wbpX (Glycosyltransferase WbpX) in Pseudomonas aeruginosa [G3XCU3]

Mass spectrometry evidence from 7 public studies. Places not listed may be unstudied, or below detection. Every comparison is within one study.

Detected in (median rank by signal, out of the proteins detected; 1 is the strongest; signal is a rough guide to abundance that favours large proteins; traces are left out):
cultured cells (Pseudomonas aeruginosa with Pseudomonas phage WCHPA-P1) | #1700 of 3400 (1 study)
cultured cells | #2000 of 3800 (5 studies, 1600 to 2500)
cultured cells (Pseudomonas aeruginosa with Pseudomonas phage phiKZ) | #2200 of 3300 (1 study)

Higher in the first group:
Pseudomonas aeruginosa UCBPP-PA14 cells in MOPS minimal medium; transition to carbon starvation (immediately after switch) vs 48 h nitrogen starvation: 3.2-fold (n=4)
Pseudomonas aeruginosa UCBPP-PA14 cells in MOPS minimal medium; nutrient-replete growth vs 48 h nitrogen starvation: 9.6-fold (n=4)

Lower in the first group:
Pseudomonas aeruginosa cultured in LB medium to early stationary phase; oxaborole-resistant mutant 5 vs wild type: 1.8-fold (n=4)
Pseudomonas aeruginosa cultured in LB medium to early stationary phase; oxaborole-resistant mutant 7 vs wild type: 2-fold (n=4)
Pseudomonas aeruginosa cultured in LB medium to early stationary phase; oxaborole-resistant mutant 10 vs wild type: 1.9-fold (n=4)
Pseudomonas aeruginosa cultured in LB medium to early stationary phase; oxaborole-resistant mutant 11 vs wild type: 1.6-fold (n=4)